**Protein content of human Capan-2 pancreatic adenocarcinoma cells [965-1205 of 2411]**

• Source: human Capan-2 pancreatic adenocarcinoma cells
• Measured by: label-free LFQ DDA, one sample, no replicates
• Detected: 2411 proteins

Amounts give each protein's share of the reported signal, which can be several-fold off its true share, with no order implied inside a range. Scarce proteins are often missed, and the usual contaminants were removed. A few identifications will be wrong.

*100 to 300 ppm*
• ABHD11 (sn-1-specific diacylglycerol lipase ABHD11) [Q8NFV4]
• ACOT7 (Cytosolic acyl coenzyme A thioester hydrolase) [O00154]
• AGPS (Alkyldihydroxyacetonephosphate synthase, peroxisomal) [O00116]
• AIP (AH receptor-interacting protein) [O00170]
• AP2A1 (AP-2 complex subunit alpha-1) [O95782]
• ARHGAP1 (Rho GTPase-activating protein 1) [Q07960]
• ATP5PD (ATP synthase peripheral stalk subunit d, mitochondrial) [O75947]
• BZW1 (eIF5-mimic protein 2) [Q7L1Q6]
• CARS1 (Cysteine--tRNA ligase, cytoplasmic) [P49589]
• CD2AP (CD2-associated protein) [Q9Y5K6]
• CD74 (HLA class II histocompatibility antigen gamma chain) [P04233]
• CLINT1 (Clathrin interactor 1) [Q14677]
• COPZ1 (Coatomer subunit zeta-1) [P61923]
• CRYZ (Quinone oxidoreductase) [Q08257]
• CYRIB (CYFIP-related Rac1 interactor B) [Q9NUQ9]
• DCPS (m7GpppX diphosphatase) [Q96C86]
• DCTD (Deoxycytidylate deaminase) [P32321]
• DCTN1 (Dynactin subunit 1) [Q14203]
• DDX23 (Probable ATP-dependent RNA helicase DDX23) [Q9BUQ8]
• DNAJB11 (DnaJ homolog subfamily B member 11) [Q9UBS4]
• EIF1 (Eukaryotic translation initiation factor 1) [P41567]
• EIF1AX/EIF1AY (Eukaryotic translation initiation factor 1A, X-chromosomal) [P47813]
• EIF3F (Eukaryotic translation initiation factor 3 subunit F) [O00303]
• ERAP1 (Endoplasmic reticulum aminopeptidase 1) [Q9NZ08]
• EWSR1 (RNA-binding protein EWS) [Q01844]
• FERMT1 (Fermitin family homolog 1) [Q9BQL6]
• FXR1 (RNA-binding protein FXR1) [P51114]
• GLS (Glutaminase kidney isoform, mitochondrial) [O94925]
• H1-5 (Histone H1.5) [P16401]
• HAT1 (Histone acetyltransferase type B catalytic subunit) [O14929]
• HDAC1 (Histone deacetylase 1) [Q13547]
• HMGN1 (Non-histone chromosomal protein HMG-14) [P05114]
• HSD17B11 (Estradiol 17-beta-dehydrogenase 11) [Q8NBQ5]
• ILK (Scaffold protein ILK) [Q13418]
• ITPA (Inosine triphosphate pyrophosphatase) [Q9BY32]
• LIMS1 (LIM and senescent cell antigen-like-containing domain protein 1) [P48059]
• M6PR (Cation-dependent mannose-6-phosphate receptor) [P20645]
• MAP2K2 (Dual specificity mitogen-activated protein kinase kinase 2) [P36507]
• MAPK1 (Mitogen-activated protein kinase 1) [P28482]
• MCCC2 (Methylcrotonoyl-CoA carboxylase beta chain, mitochondrial) [Q9HCC0]
• MGST3 (Glutathione S-transferase 3, mitochondrial) [O14880]
• MYO1D (Unconventional myosin-Id) [O94832]
• NT5C2 (Cytosolic purine 5'-nucleotidase) [P49902]
• OSBP (Oxysterol-binding protein 1) [P22059]
• PCMT1 (Protein-L-isoaspartate(D-aspartate) O-methyltransferase) [P22061]
• PCNP (PEST proteolytic signal-containing nuclear protein) [Q8WW12]
• PDCD5 (Programmed cell death protein 5) [O14737]
• PKP2 (Plakophilin-2) [Q99959]
• PLAT (Tissue-type plasminogen activator) [P00750]
• PLS1 (Plastin-1) [Q14651]
• PML (Protein PML) [P29590]
• PNN (Pinin) [Q9H307]
• PPA2 (Inorganic pyrophosphatase 2, mitochondrial) [Q9H2U2]
• PSAT1 (Phosphoserine aminotransferase) [Q9Y617]
• PSMD14 (26S proteasome non-ATPase regulatory subunit 14) [O00487]
• PSMD8 (26S proteasome non-ATPase regulatory subunit 8) [P48556]
• PXN (Paxillin) [P49023]
• RAP1B/RAP1BL (Ras-related protein Rap-1b) [P61224]
• RECQL (ATP-dependent DNA helicase Q1) [P46063]
• RPA3 (Replication protein A 14 kDa subunit) [P35244]
• RPS6KA1 (Ribosomal protein S6 kinase alpha-1) [Q15418]
• SCFD1 (Sec1 family domain-containing protein 1) [Q8WVM8]
• SEC13 (Protein SEC13 homolog) [P55735]
• SERPINB9 (Serpin B9) [P50453]
• SHTN1 (Shootin-1) [A0MZ66]
• SNRNP40 (U5 small nuclear ribonucleoprotein 40 kDa protein) [Q96DI7]
• SNRPD1 (Small nuclear ribonucleoprotein Sm D1) [P62314]
• SNX12 (Sorting nexin-12) [Q9UMY4]
• SNX6 (Sorting nexin-6) [Q9UNH7]
• SRP68 (Signal recognition particle subunit SRP68) [Q9UHB9]
• SRP72 (Signal recognition particle subunit SRP72) [O76094]
• SUCLG1 (Succinate--CoA ligase [ADP/GDP-forming] subunit alpha, mitochondrial) [P53597]
• SYPL1 (Synaptophysin-like protein 1) [Q16563]
• TCOF1 (Treacle protein) [Q13428]
• TIMM13 (Mitochondrial import inner membrane translocase subunit Tim13) [Q9Y5L4]
• TOMM70 (Mitochondrial import receptor subunit TOM70) [O94826]
• TPM2 (Tropomyosin beta chain) [P07951]
• TRA2B (Transformer-2 protein homolog beta) [P62995]
• UBE2M (NEDD8-conjugating enzyme Ubc12) [P61081]
• UQCRH (Cytochrome b-c1 complex subunit 6, mitochondrial) [P07919]
• VAPB (Vesicle-associated membrane protein-associated protein B/C) [O95292]
• XPO7 (Exportin-7) [Q9UIA9]
• XRN2 (5'-3' exoribonuclease 2) [Q9H0D6]

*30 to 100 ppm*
• ABHD14B (Putative protein-lysine deacylase ABHD14B) [Q96IU4]
• ACBD3 (Golgi resident protein GCP60) [Q9H3P7]
• ACSL5 (Long-chain-fatty-acid--CoA ligase 5) [Q9ULC5]
• ACTL6A (Actin-like protein 6A) [O96019]
• ADRM1 (Proteasomal ubiquitin receptor ADRM1) [Q16186]
• AGRN (Agrin) [O00468]
• AIMP2 (Aminoacyl tRNA synthase complex-interacting multifunctional protein 2) [Q13155]
• AK1 (Adenylate kinase isoenzyme 1) [P00568]
• AKR1A1 (Aldo-keto reductase family 1 member A1) [P14550]
• AKR7A2 (Aflatoxin B1 aldehyde reductase member 2) [O43488]
• AP1G1 (AP-1 complex subunit gamma-1) [O43747]
• ARF5 (ADP-ribosylation factor 5) [P84085]
• ARF6 (ADP-ribosylation factor 6) [P62330]
• ARFIP1 (Arfaptin-1) [P53367]
• ARRB1 (Beta-arrestin-1) [P49407]
• ATP5F1D (ATP synthase F(1) complex subunit delta, mitochondrial) [P30049]
• ATP5ME (ATP synthase F(0) complex subunit e, mitochondrial) [P56385]
• ATP6V1A (V-type proton ATPase catalytic subunit A) [P38606]
• BAG6 (Large proline-rich protein BAG6) [P46379]
• BCCIP (BRCA2 and CDKN1A-interacting protein) [Q9P287]
• BROX (BRO1 domain-containing protein BROX) [Q5VW32]
• BZW2 (eIF5-mimic protein 1) [Q9Y6E2]
• CHCHD2/CHCHD2P9 (Coiled-coil-helix-coiled-coil-helix domain-containing protein 2) [Q9Y6H1]
• CHCHD3 (MICOS complex subunit MIC19) [Q9NX63]
• CHP1 (Calcineurin B homologous protein 1) [Q99653]
• CKS1B (Cyclin-dependent kinases regulatory subunit 1) [P61024]
• CLTB (Clathrin light chain B) [P09497]
• COX6A1 (Cytochrome c oxidase subunit 6A1, mitochondrial) [P12074]
• COX6B1 (Cytochrome c oxidase subunit 6B1) [P14854]
• COX7A2 (Cytochrome c oxidase subunit 7A2, mitochondrial) [P14406]
• CPNE1 (Copine-1) [Q99829]
• CPSF6 (Cleavage and polyadenylation specificity factor subunit 6) [Q16630]
• CTSA (Lysosomal protective protein) [P10619]
• CTSC (Dipeptidyl peptidase 1) [P53634]
• CTSZ (Cathepsin Z) [Q9UBR2]
• CYCS (Cytochrome c) [P99999]
• DDX18 (ATP-dependent RNA helicase DDX18) [Q9NVP1]
• DDX42 (ATP-dependent RNA helicase DDX42) [Q86XP3]
• DNAJB1 (DnaJ homolog subfamily B member 1) [P25685]
• DNAJC3 (DnaJ homolog subfamily C member 3) [Q13217]
• DNAJC8 (DnaJ homolog subfamily C member 8) [O75937]
• DNPEP (Aspartyl aminopeptidase) [Q9ULA0]
• ECI1 (Enoyl-CoA delta isomerase 1, mitochondrial) [P42126]
• EDC4 (Enhancer of mRNA-decapping protein 4) [Q6P2E9]
• EDF1 (Endothelial differentiation-related factor 1) [O60869]
• EIF2AK2 (Interferon-induced, double-stranded RNA-activated protein kinase) [P19525]
• EIF3J (Eukaryotic translation initiation factor 3 subunit J) [O75822]
• EIF4E (Eukaryotic translation initiation factor 4E) [P06730]
• ERAP2 (Endoplasmic reticulum aminopeptidase 2) [Q6P179]
• ESYT2 (Extended synaptotagmin-2) [A0FGR8]
• ETHE1 (Persulfide dioxygenase ETHE1, mitochondrial) [O95571]
• EVPL (Envoplakin) [Q92817]
• FKBP2 (Peptidyl-prolyl cis-trans isomerase FKBP2) [P26885]
• FLII (Protein flightless-1 homolog) [Q13045]
• GATAD2A (Transcriptional repressor p66-alpha) [Q86YP4]
• GFM1 (Elongation factor G, mitochondrial) [Q96RP9]
• GFUS (GDP-L-fucose synthase) [Q13630]
• GNE (Bifunctional UDP-N-acetylglucosamine 2-epimerase/N-acetylmannosamine kinase) [Q9Y223]
• GPD2 (Glycerol-3-phosphate dehydrogenase, mitochondrial) [P43304]
• GRN (Progranulin) [P28799]
• HADH (Hydroxyacyl-coenzyme A dehydrogenase, mitochondrial) [Q16836]
• HCFC1 (Host cell factor 1) [P51610]
• HEXA (Beta-hexosaminidase subunit alpha) [P06865]
• HNRNPH2 (Heterogeneous nuclear ribonucleoprotein H2) [P55795]
• HSDL2 (Hydroxysteroid dehydrogenase-like protein 2) [Q6YN16]
• IDH3A (Isocitrate dehydrogenase [NAD] subunit alpha, mitochondrial) [P50213]
• IFIT3 (Interferon-induced protein with tetratricopeptide repeats 3) [O14879]
• IGF2BP3 (Insulin-like growth factor 2 mRNA-binding protein 3) [O00425]
• IPO9 (Importin-9) [Q96P70]
• KPNA3 (Importin subunit alpha-4) [O00505]
• LACTB2 (Endoribonuclease LACTB2) [Q53H82]
• LAMB3 (Laminin subunit beta-3) [Q13751]
• LAMP2 (Lysosome-associated membrane glycoprotein 2) [P13473]
• LONP1 (Lon protease homolog, mitochondrial) [P36776]
• LPP (Lipoma-preferred partner) [Q93052]
• LSM6 (U6 snRNA-associated Sm-like protein LSm6) [P62312]
• LSM8 (U6 snRNA-associated Sm-like protein LSm8) [O95777]
• LYPLA2 (Acyl-protein thioesterase 2) [O95372]
• MACROD1 (ADP-ribose glycohydrolase MACROD1) [Q9BQ69]
• MAGOH (Protein mago nashi homolog) [P61326]
• MGST1 (Microsomal glutathione S-transferase 1) [P10620]
• MRE11 (Double-strand break repair protein MRE11) [P49959]
• MRPL12 [B4DLN1]
• MTREX (Exosome RNA helicase MTR4) [P42285]
• MVD (Diphosphomevalonate decarboxylase) [P53602]
• MYCBP (c-Myc-binding protein) [Q99417]
• MYDGF (Myeloid-derived growth factor) [Q969H8]
• MYO6 (Unconventional myosin-VI) [Q9UM54]
• NAA50 (N-alpha-acetyltransferase 50) [Q9GZZ1]
• NCKAP1 (Nck-associated protein 1) [Q9Y2A7]
• NDUFS1 (NADH-ubiquinone oxidoreductase 75 kDa subunit, mitochondrial) [P28331]
• NMT1 (Glycylpeptide N-tetradecanoyltransferase 1) [P30419]
• NSF (Vesicle-fusing ATPase) [P46459]
• PABPN1/BCL2L2 (Polyadenylate-binding protein 2) [Q86U42]
• PAFAH1B1 (Platelet-activating factor acetylhydrolase IB subunit beta) [P43034]
• PARP4 (Protein mono-ADP-ribosyltransferase PARP4) [Q9UKK3]
• PDCD10 (Programmed cell death protein 10) [Q9BUL8]
• PFDN1 (Prefoldin subunit 1) [O60925]
• PFDN6 (Prefoldin subunit 6) [O15212]
• PGAM5 (Serine/threonine-protein phosphatase PGAM5, mitochondrial) [Q96HS1]
• PGM2 (Phosphopentomutase) [Q96G03]
• PLEKHA7 (Pleckstrin homology domain-containing family A member 7) [Q6IQ23]
• PNPO (Pyridoxine-5'-phosphate oxidase) [Q9NVS9]
• PODXL (Podocalyxin) [O00592]
• POFUT1 (GDP-fucose protein O-fucosyltransferase 1) [Q9H488]
• PPIH (Peptidyl-prolyl cis-trans isomerase H) [O43447]
• PPP1R14B (Protein phosphatase 1 regulatory subunit 14B) [Q96C90]
• PPP6R3 (Serine/threonine-protein phosphatase 6 regulatory subunit 3) [Q5H9R7]
• PRPF6 (Pre-mRNA-processing factor 6) [O94906]
• PRRC2C (Protein PRRC2C) [Q9Y520]
• PSME3 (Proteasome activator complex subunit 3) [P61289]
• QDPR (Dihydropteridine reductase) [P09417]
• RALB (Ras-related protein Ral-B) [P11234]
• RBM4 (RNA-binding protein 4) [Q9BWF3]
• RBM8A (RNA-binding protein 8A) [Q9Y5S9]
• RPA2 (Replication protein A 32 kDa subunit) [P15927]
• S100A14 (Protein S100-A14) [Q9HCY8]
• SAE1 (SUMO-activating enzyme subunit 1) [Q9UBE0]
• SEC23A (Protein transport protein Sec23A) [Q15436]
• SEC24C (Protein transport protein Sec24C) [P53992]
• SEC61A1 (Protein transport protein Sec61 subunit alpha isoform 1) [P61619]
• SH3KBP1 (SH3 domain-containing kinase-binding protein 1) [Q96B97]
• SLC25A13 (Electrogenic aspartate/glutamate antiporter SLC25A13, mitochondrial) [Q9UJS0]
• SLC25A6 (ADP/ATP translocase 3) [P12236]
• SLC7A5 (Large neutral amino acids transporter small subunit 1) [Q01650]
• SMARCA5 (SWI/SNF-related matrix-associated actin-dependent regulator of chromatin subfamily A member 5) [O60264]
• SMARCC2 (SWI/SNF complex subunit SMARCC2) [Q8TAQ2]
• SNRPA (U1 small nuclear ribonucleoprotein A) [P09012]
• SNX1 (Sorting nexin-1) [Q13596]
• SORD (Sorbitol dehydrogenase) [Q00796]
• SPCS2 (Signal peptidase complex subunit 2) [Q15005]
• SPR (Sepiapterin reductase) [P35270]
• SRRM1 (Serine/arginine repetitive matrix protein 1) [Q8IYB3]
• STOML2 (Stomatin-like protein 2, mitochondrial) [Q9UJZ1]
• STT3A (Dolichyl-diphosphooligosaccharide--protein glycosyltransferase subunit STT3A) [P46977]
• TAF15 (TATA-binding protein-associated factor 2N) [Q92804]
• TCERG1 (Transcription elongation regulator 1) [O14776]
• TECR (Very-long-chain enoyl-CoA reductase) [Q9NZ01]
• THOP1 (Thimet oligopeptidase) [P52888]
• TIAL1 (Nucleolysin TIAR) [Q01085]
• TIMM9 (Mitochondrial import inner membrane translocase subunit Tim9) [Q9Y5J7]
• TMED9 (Transmembrane emp24 domain-containing protein 9) [Q9BVK6]
• TXLNA (Alpha-taxilin) [P40222]
• TXNDC12 (Thioredoxin domain-containing protein 12) [O95881]
• TXNDC17 (Thioredoxin domain-containing protein 17) [Q9BRA2]
• UBE2Q1 (Ubiquitin-conjugating enzyme E2 Q1) [Q7Z7E8]
• UCHL5 (Ubiquitin carboxyl-terminal hydrolase isozyme L5) [Q9Y5K5]
• UFC1 (Ubiquitin-fold modifier-conjugating enzyme 1) [Q9Y3C8]
• UQCRB (Cytochrome b-c1 complex subunit 7) [P14927]
• UQCRQ (Cytochrome b-c1 complex subunit 8) [O14949]
• USP14 (Ubiquitin carboxyl-terminal hydrolase 14) [P54578]
• USP7 (Ubiquitin carboxyl-terminal hydrolase 7) [Q93009]
• VAMP8 (Vesicle-associated membrane protein 8) [Q9BV40]
• VBP1 (Prefoldin subunit 3) [P61758]
• VPS4B (Vacuolar protein sorting-associated protein 4B) [O75351]
• YAP1 (Transcriptional coactivator YAP1) [P46937]
• YLPM1 (YLP motif-containing protein 1) [P49750]
• ZNF326 (DBIRD complex subunit ZNF326) [Q5BKZ1]